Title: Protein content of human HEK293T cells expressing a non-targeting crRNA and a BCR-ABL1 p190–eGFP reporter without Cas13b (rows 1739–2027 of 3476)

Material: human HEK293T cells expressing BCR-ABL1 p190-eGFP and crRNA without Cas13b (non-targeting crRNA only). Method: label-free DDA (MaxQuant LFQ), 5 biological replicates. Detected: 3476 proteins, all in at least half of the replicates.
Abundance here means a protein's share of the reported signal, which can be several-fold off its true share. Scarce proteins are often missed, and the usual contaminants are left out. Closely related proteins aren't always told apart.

Rank	Gene name	Protein	Amount (ppm)	Found in
1739	KYAT3	Kynurenine--oxoglutarate transaminase 3	66	5/5
1740	CNDP2	Cytosolic non-specific dipeptidase	65	5/5
1741	KTN1	Kinectin	65	5/5
1742	ACSL3	Fatty acid CoA ligase Acsl3	65	5/5
1743	FTO	Alpha-ketoglutarate-dependent dioxygenase FTO	65	5/5
1744	RIF1	Telomere-associated protein RIF1	65	5/5
1745	CCDC12	Coiled-coil domain-containing protein 12	65	5/5
1746	MYLK	Myosin light chain kinase, smooth muscle	65	5/5
1747	PPP1R10	Serine/threonine-protein phosphatase 1 regulatory subunit 10	65	5/5
1748	YY1	Transcriptional repressor protein YY1	65	5/5
1749	SNX5	Sorting nexin-5	65	5/5
1750	CSNK1A1	Casein kinase I isoform alpha	65	5/5
1751	RBM15	RNA-binding protein 15	65	5/5
1752	CHMP5	Charged multivesicular body protein 5	65	5/5
1753	MPC2	Mitochondrial pyruvate carrier 2	65	5/5
1754	DNPEP	Aspartyl aminopeptidase	65	5/5
1755	MYO1C	Unconventional myosin-Ic	64	5/5
1756	LIN7C	Protein lin-7 homolog C	64	5/5
1757	TRMT1L	tRNA (guanine(27)-N(2))-dimethyltransferase	64	5/5
1758	ANKFY1	Rabankyrin-5	64	5/5
1759	USP24	Ubiquitin carboxyl-terminal hydrolase 24	64	5/5
1760	KIF2A	Kinesin-like protein KIF2A	64	5/5
1761	RRP15	RRP15-like protein	64	5/5
1762	SAFB2	Scaffold attachment factor B2	64	5/5
1763	DHCR24	Delta(24)-sterol reductase	64	5/5
1764	NMD3	60S ribosomal export protein NMD3	64	5/5
1765	SCAMP2	Secretory carrier-associated membrane protein 2	64	5/5
1766	RAB8A	Ras-related protein Rab-8A	64	5/5
1767	NDUFS8	NADH dehydrogenase [ubiquinone] iron-sulfur protein 8, mitochondrial	64	5/5
1768	DNAAF5	Dynein axonemal assembly factor 5	64	5/5
1769	RER1	Protein RER1	63	5/5
1770	ACTR1B	Beta-centractin	63	5/5
1771	PNPO	Pyridoxine-5'-phosphate oxidase	63	5/5
1772	PRMT3	Protein arginine N-methyltransferase 3	63	5/5
1773	SKP1	S-phase kinase-associated protein 1	63	5/5
1774	FIP1L1	Pre-mRNA 3'-end-processing factor FIP1	63	5/5
1775	SUMO3	Small ubiquitin-related modifier 3	63	5/5
1776	PPFIA1	Liprin-alpha-1	63	5/5
1777	SDF2L1	Stromal cell-derived factor 2-like protein 1	63	5/5
1778	NIFK	MKI67 FHA domain-interacting nucleolar phosphoprotein	63	5/5
1779	EIF2B1	Translation initiation factor eIF2B subunit alpha	63	5/5
1780	AHCYL1	S-adenosylhomocysteine hydrolase-like protein 1	63	5/5
1781	TPP2	Tripeptidyl-peptidase 2	63	5/5
1782	MAPK3	Mitogen-activated protein kinase 3	63	5/5
1783	KRR1	KRR1 small subunit processome component homolog	63	5/5
1784	GALK1	Galactokinase	63	5/5
1785	CFAP298	Cilia- and flagella-associated protein 298	63	5/5
1786	POLDIP2	Polymerase delta-interacting protein 2	62	5/5
1787	RPL26L1	Ribosomal protein uL24-like	62	5/5
1788	SAR1B	Small COPII coat GTPase SAR1B	62	5/5
1789	CCDC86	Coiled-coil domain-containing protein 86	62	5/5
1790	PPAN	Suppressor of SWI4 1 homolog	62	5/5
1791	PSAP	Prosaposin	62	5/5
1792	RTCA	RNA 3'-terminal phosphate cyclase	62	5/5
1793	PGP	Glycerol-3-phosphate phosphatase	62	5/5
1794	ACOT1/ACOT2	Acyl-coenzyme A thioesterase 1	62	5/5
1795	DDX56	Probable ATP-dependent RNA helicase DDX56	62	5/5
1796	POLR3A	DNA-directed RNA polymerase III subunit RPC1	62	5/5
1797	AURKB	Aurora kinase B	62	5/5
1798	ELP1	Elongator complex protein 1	62	5/5
1799	PRPF6	Pre-mRNA-processing factor 6	62	5/5
1800	PDCD10	Programmed cell death protein 10	61	5/5
1801	CTBP1	C-terminal-binding protein 1	61	5/5
1802	NUP98	Nuclear pore complex protein Nup98-Nup96	61	5/5
1803	TXNDC12	Thioredoxin domain-containing protein 12	61	5/5
1804	ITGB1	Integrin beta-1	61	5/5
1805	HSPBP1	Hsp70-binding protein 1	61	5/5
1806	PAPSS1	Bifunctional 3'-phosphoadenosine 5'-phosphosulfate synthase 1	61	5/5
1807	ESYT1	Extended synaptotagmin-1	61	5/5
1808	CTNNA1	Catenin alpha-1	61	5/5
1809	DHX57	Putative ATP-dependent RNA helicase DHX57	61	5/5
1810	SH3GLB1	Endophilin-B1	61	5/5
1811	HMG20A	High mobility group protein 20A	61	5/5
1812	H0YC42	Tumor protein D52	61	5/5
1813	SPR	Sepiapterin reductase	61	5/5
1814	TCAF1	TRPM8 channel-associated factor 1	61	5/5
1815	CISD1	CDGSH iron-sulfur domain-containing protein 1	61	5/5
1816	NOP14	Nucleolar protein 14	61	5/5
1817	ACAD9	Complex I assembly factor ACAD9, mitochondrial	61	5/5
1818	UTP18	U3 small nucleolar RNA-associated protein 18 homolog	61	5/5
1819	UTP6	U3 small nucleolar RNA-associated protein 6 homolog	61	5/5
1820	EDC3	Enhancer of mRNA-decapping protein 3	61	5/5
1821	POLR2E	DNA-directed RNA polymerases I, II, and III subunit RPABC1	61	5/5
1822	SACM1L	Phosphatidylinositol-3-phosphatase SAC1	60	5/5
1823	BROX	BRO1 domain-containing protein BROX	60	5/5
1824	GTF3C1	General transcription factor 3C polypeptide 1	60	5/5
1825	SEPTIN9	Septin-9	60	5/5
1826	TUBB3	Tubulin beta-3 chain	60	5/5
1827	SPCS1	Signal peptidase complex subunit 1	60	5/5
1828	OGFOD1	Prolyl 3-hydroxylase OGFOD1	60	5/5
1829	CDKN2A	Cyclin-dependent kinase inhibitor 2A	60	5/5
1830	LARS2	Leucine--tRNA ligase, mitochondrial	60	5/5
1831	NLN	Neurolysin, mitochondrial	60	5/5
1832	SLC29A1	Equilibrative nucleoside transporter 1	60	5/5
1833	PPP1R14B	Protein phosphatase 1 regulatory subunit 14B	60	5/5
1834	IVD	Isovaleryl-CoA dehydrogenase, mitochondrial	60	5/5
1835	PLAA	Phospholipase A-2-activating protein	60	5/5
1836	CYFIP2	Cytoplasmic FMR1-interacting protein 2	60	5/5
1837	CORO7-PAM16	Coronin	60	5/5
1838	TM9SF2	Transmembrane 9 superfamily member 2	60	5/5
1839	NDUFAF4	NADH dehydrogenase [ubiquinone] 1 alpha subcomplex assembly factor 4	59	5/5
1840	TRMT1	tRNA (guanine(26)-N(2))-dimethyltransferase	59	5/5
1841	BAG2	BAG family molecular chaperone regulator 2	59	5/5
1842	TOLLIP	Toll-interacting protein	59	4/5
1843	CTR9	RNA polymerase-associated protein CTR9 homolog	59	5/5
1844	OSBP	Oxysterol-binding protein 1	59	5/5
1845	PLIN3	Perilipin-3	59	5/5
1846	MFAP1	Microfibrillar-associated protein 1	59	5/5
1847	FAH	Fumarylacetoacetase	59	5/5
1848	RAF1	RAF proto-oncogene serine/threonine-protein kinase	59	5/5
1849	EIF3J	Eukaryotic translation initiation factor 3 subunit J	59	5/5
1850	PRP4K	Serine/threonine-protein kinase PRP4 homolog	59	5/5
1851	DNM1L	Dynamin-1-like protein	59	5/5
1852	NOP16	Nucleolar protein 16	59	5/5
1853	CDC123	Translation initiation factor eIF2 assembly protein	59	5/5
1854	SUCLG2	Succinate--CoA ligase [GDP-forming] subunit beta, mitochondrial	59	5/5
1855	MARCKS	Myristoylated alanine-rich C-kinase substrate	59	5/5
1856	CRYZ	Quinone oxidoreductase	59	5/5
1857	UNG	Uracil-DNA glycosylase	58	5/5
1858	APOO	MICOS complex subunit MIC26	58	5/5
1859	SPTLC1	Serine palmitoyltransferase 1	58	5/5
1860	ASS1	Argininosuccinate synthase	58	5/5
1861	MDC1	Mediator of DNA damage checkpoint protein 1	58	5/5
1862	OCIAD1	OCIA domain-containing protein 1	58	5/5
1863	BCAT1	Branched-chain-amino-acid aminotransferase, cytosolic	58	5/5
1864	RBM28	RNA-binding protein 28	58	5/5
1865	CMSS1	Protein CMSS1	58	5/5
1866	SON	Protein SON	58	5/5
1867	PICALM	Phosphatidylinositol-binding clathrin assembly protein	58	5/5
1868	CSTF3	Cleavage stimulation factor subunit 3	58	5/5
1869	EMC2	ER membrane protein complex subunit 2	58	5/5
1870	ZNF24	Zinc finger protein 24	58	5/5
1871	STAU1	Double-stranded RNA-binding protein Staufen homolog 1	58	5/5
1872	RPP40	Ribonuclease P protein subunit p40	58	5/5
1873	CAB39	Calcium-binding protein 39	58	5/5
1874	NPLOC4	Nuclear protein localization protein 4 homolog	58	5/5
1875	GYG1	Glycogenin-1	58	5/5
1876	REXO2	Oligoribonuclease, mitochondrial	58	5/5
1877	NUP54	Nucleoporin p54	58	5/5
1878	ACSL4	Long-chain-fatty-acid--CoA ligase 4	58	5/5
1879	MSH3	DNA mismatch repair protein Msh3	58	5/5
1880	SOAT1	Sterol O-acyltransferase 1	58	5/5
1881	NIPSNAP3A	Protein NipSnap homolog 3A	58	5/5
1882	CAT	Catalase	58	5/5
1883	MRPS30	Large ribosomal subunit protein mL65	58	5/5
1884	SMARCA4	SWI/SNF-related matrix-associated actin-dependent regulator of chromatin subfamily A member 4	57	5/5
1885	ATG3	Ubiquitin-like-conjugating enzyme ATG3	57	5/5
1886	LIG1	DNA ligase 1	57	5/5
1887	TOR1AIP1	Torsin-1A-interacting protein 1	57	5/5
1888	ALDH6A1	Methylmalonate-semialdehyde/malonate-semialdehyde dehydrogenase [acylating], mitochondrial	57	5/5
1889	TERF2IP	Telomeric repeat-binding factor 2-interacting protein 1	57	5/5
1890	GAPVD1	GTPase-activating protein and VPS9 domain-containing protein 1	57	5/5
1891	SCYL1	N-terminal kinase-like protein	57	5/5
1892	GCLM	Glutamate--cysteine ligase regulatory subunit	57	5/5
1893	COA6	Cytochrome c oxidase assembly factor 6 homolog	57	5/5
1894	STX12	Syntaxin-12	57	5/5
1895	GMPR2	GMP reductase 2	57	5/5
1896	PRPF38A	Pre-mRNA-splicing factor 38A	57	5/5
1897	CHLSN	Protein cholesin	57	5/5
1898	QTRT2	Queuine tRNA-ribosyltransferase accessory subunit 2	57	5/5
1899	ATP6V1E1	V-type proton ATPase subunit E 1	57	5/5
1900	GNAS	Guanine nucleotide-binding protein G(s) subunit alpha isoforms short	57	5/5
1901	MTA1	Metastasis-associated protein MTA1	57	5/5
1902	AP1G1	AP-1 complex subunit gamma-1	57	5/5
1903	RELA	Transcription factor p65	56	5/5
1904	METTL1	tRNA (guanine-N(7)-)-methyltransferase	56	5/5
1905	CMAS	N-acylneuraminate cytidylyltransferase	56	5/5
1906	NIF3L1	NIF3-like protein 1	56	5/5
1907	DPH5	Diphthine methyl ester synthase	56	5/5
1908	PRCP	Lysosomal Pro-X carboxypeptidase	56	5/5
1909	TSPO	Translocator protein	56	5/5
1910	COLGALT1	Procollagen galactosyltransferase 1	56	5/5
1911	PRKAR1A	cAMP-dependent protein kinase type I-alpha regulatory subunit	56	5/5
1912	SGTA	Small glutamine-rich tetratricopeptide repeat-containing protein alpha	56	5/5
1913	USP39	Ubiquitin carboxyl-terminal hydrolase 39	56	5/5
1914	MRPS24	Small ribosomal subunit protein uS3m	56	5/5
1915	WDR46	WD repeat-containing protein 46	56	5/5
1916	TTC4	Tetratricopeptide repeat protein 4	56	5/5
1917	ASMTL	Probable bifunctional dTTP/UTP pyrophosphatase/methyltransferase protein	56	5/5
1918	OGFR	Opioid growth factor receptor	56	4/5
1919	TSPAN3	Tetraspanin-3	56	5/5
1920	CFAP20	Cilia- and flagella-associated protein 20	56	5/5
1921	MIX23	Protein MIX23	56	5/5
1922	ZNF346	Zinc finger protein 346	56	5/5
1923	BUD31	Protein BUD31 homolog	56	5/5
1924	MRPL2	Large ribosomal subunit protein uL2m	56	5/5
1925	DDX52	Probable ATP-dependent RNA helicase DDX52	56	5/5
1926	UGP2	UTP--glucose-1-phosphate uridylyltransferase	55	5/5
1927	FAF1	FAS-associated factor 1	55	5/5
1928	MRPS5	Small ribosomal subunit protein uS5m	55	5/5
1929	UTP20	Small subunit processome component 20 homolog	55	5/5
1930	CEBPZ	CCAAT/enhancer-binding protein zeta	55	5/5
1931	MAPK14	Mitogen-activated protein kinase 14	55	5/5
1932	NUP153	Nuclear pore complex protein Nup153	55	5/5
1933	MRPL28	Large ribosomal subunit protein bL28m	55	5/5
1934	AP3M1	AP-3 complex subunit mu-1	55	5/5
1935	HECTD1	E3 ubiquitin-protein ligase HECTD1	55	5/5
1936	GMDS	GDP-mannose 4,6 dehydratase	55	5/5
1937	RPE	Ribulose-phosphate 3-epimerase	55	5/5
1938	UBLCP1	Ubiquitin-like domain-containing CTD phosphatase 1	55	5/5
1939	RAB21	Ras-related protein Rab-21	55	5/5
1940	CD47	Leukocyte surface antigen CD47	55	5/5
1941	IGF2BP2	Insulin-like growth factor 2 mRNA-binding protein 2	55	5/5
1942	MRPL21	Large ribosomal subunit protein bL21m	55	5/5
1943	SUPV3L1	ATP-dependent RNA helicase SUPV3L1, mitochondrial	55	5/5
1944	COPE	Coatomer subunit epsilon	55	5/5
1945	RAP1GDS1	Rap1 GTPase-GDP dissociation stimulator 1	55	5/5
1946	FERMT2	Fermitin family homolog 2	55	5/5
1947	MAGT1	Dolichyl-diphosphooligosaccharide--protein glycosyltransferase subunit MAGT1	54	5/5
1948	ZC3HAV1	Zinc finger CCCH-type antiviral protein 1	54	5/5
1949	TMOD3	Tropomodulin-3	54	5/5
1950	DCAF7	DDB1- and CUL4-associated factor 7	54	5/5
1951	MYO6	Unconventional myosin-VI	54	5/5
1952	NDUFB4	NADH dehydrogenase [ubiquinone] 1 beta subcomplex subunit 4	54	5/5
1953	SCO2	Protein SCO2 homolog, mitochondrial	54	5/5
1954	CPSF3	Cleavage and polyadenylation specificity factor subunit 3	54	5/5
1955	ARFIP2	Arfaptin-2	54	5/5
1956	CWC15	Spliceosome-associated protein CWC15 homolog	54	5/5
1957	EXOSC1	Exosome complex component CSL4	54	5/5
1958	IRF3	Interferon regulatory factor 3	54	4/5
1959	PCK2	Phosphoenolpyruvate carboxykinase [GTP], mitochondrial	54	5/5
1960	LYPLAL1	Lysophospholipase-like protein 1	54	5/5
1961	SCAF4	SR-related and CTD-associated factor 4	54	5/5
1962	IFT27	Intraflagellar transport protein 27 homolog	54	5/5
1963	TEX10	Testis-expressed protein 10	54	5/5
1964	SLC25A22	Mitochondrial glutamate carrier 1	54	5/5
1965	ALKBH5	RNA demethylase ALKBH5	54	5/5
1966	THUMPD3	tRNA (guanine(6)-N(2))-methyltransferase THUMP3	53	5/5
1967	EEFSEC	Selenocysteine-specific elongation factor	53	5/5
1968	BCAT2	Branched-chain-amino-acid aminotransferase, mitochondrial	53	5/5
1969	EMC8	ER membrane protein complex subunit 8	53	5/5
1970	NUCB2	Nucleobindin-2	53	5/5
1971	SAAL1	Protein SAAL1	53	5/5
1972	CELF1	CUGBP Elav-like family member 1	53	5/5
1973	NDUFAF2	NADH dehydrogenase [ubiquinone] 1 alpha subcomplex assembly factor 2	53	5/5
1974	PUS7	Pseudouridylate synthase 7 homolog	53	5/5
1975	POP7	Ribonuclease P protein subunit p20	53	5/5
1976	MTPN	Myotrophin	53	5/5
1977	COPZ1	Coatomer subunit zeta-1	53	5/5
1978	DDX54	ATP-dependent RNA helicase DDX54	53	5/5
1979	CPSF1	Cleavage and polyadenylation specificity factor subunit 1	53	5/5
1980	RIOX2	Ribosomal oxygenase 2	53	5/5
1981	RNASEH2B	Ribonuclease H2 subunit B	53	5/5
1982	ARL8A	ADP-ribosylation factor-like protein 8A	53	5/5
1983	NUDCD2	NudC domain-containing protein 2	53	5/5
1984	PCYOX1	Prenylcysteine oxidase 1	53	5/5
1985	NCOA5	Nuclear receptor coactivator 5	53	5/5
1986	CDC40	Pre-mRNA-processing factor 17	53	5/5
1987	PSMD9	26S proteasome non-ATPase regulatory subunit 9	53	5/5
1988	RAB3GAP1	Rab3 GTPase-activating protein catalytic subunit	53	5/5
1989	ORC3	Origin recognition complex subunit 3	53	5/5
1990	RGS10	Regulator of G-protein signaling 10	52	5/5
1991	CTCF	Transcriptional repressor CTCF	52	5/5
1992	SEPTIN8	Septin-8	52	5/5
1993	CNOT1	CCR4-NOT transcription complex subunit 1	52	5/5
1994	HSPA14	Heat shock 70 kDa protein 14	52	5/5
1995	ELOVL5	Very long chain fatty acid elongase 5	52	5/5
1996	DCPS	m7GpppX diphosphatase	52	5/5
1997	NDUFC2/NDUFC2-KCTD14	NADH dehydrogenase [ubiquinone] 1 subunit C2	52	5/5
1998	NOSIP	Nitric oxide synthase-interacting protein	52	5/5
1999	DDRGK1	DDRGK domain-containing protein 1	52	5/5
2000	PTGES2	Prostaglandin E synthase 2	52	5/5
2001	FANCI	Fanconi anemia group I protein	52	5/5
2002	WDR26	WD repeat-containing protein 26	52	5/5
2003	ACADVL	Very long-chain specific acyl-CoA dehydrogenase, mitochondrial	52	5/5
2004	TLE4	Transducin-like enhancer protein 4	52	5/5
2005	BPHL	Serine hydrolase BPHL	52	5/5
2006	THYN1	Thymocyte nuclear protein 1	52	5/5
2007	NDUFB5	NADH dehydrogenase [ubiquinone] 1 beta subcomplex subunit 5, mitochondrial	52	5/5
2008	BABAM2	BRISC and BRCA1-A complex member 2	52	5/5
2009	RBBP5	Retinoblastoma-binding protein 5	52	5/5
2010	PRIM2	DNA primase large subunit	52	5/5
2011	MRPL44	Large ribosomal subunit protein mL44	52	5/5
2012	SCRIB	Protein scribble homolog	52	5/5
2013	HEBP2	Heme-binding protein 2	51	5/5
2014	XRCC1	DNA repair protein XRCC1	51	5/5
2015	UHRF1	E3 ubiquitin-protein ligase UHRF1	51	5/5
2016	CSRP2	Cysteine and glycine-rich protein 2	51	5/5
2017	ANAPC7	Anaphase-promoting complex subunit 7	51	5/5
2018	DCP1A	mRNA-decapping enzyme 1A	51	5/5
2019	JMJD6	Bifunctional arginine demethylase and lysyl-hydroxylase JMJD6	51	5/5
2020	ORC4	Origin recognition complex subunit 4	51	5/5
2021	MRPS26	Small ribosomal subunit protein mS26	51	5/5
2022	S100A13	Protein S100-A13	51	5/5
2023	NEK9	Serine/threonine-protein kinase Nek9	51	5/5
2024	TFIP11	Tuftelin-interacting protein 11	51	5/5
2025	OGT	UDP-N-acetylglucosamine--peptide N-acetylglucosaminyltransferase 110 kDa subunit	51	5/5
2026	PPIL3	Peptidyl-prolyl cis-trans isomerase-like 3	51	5/5
2027	CCNB1	G2/mitotic-specific cyclin-B1	51	5/5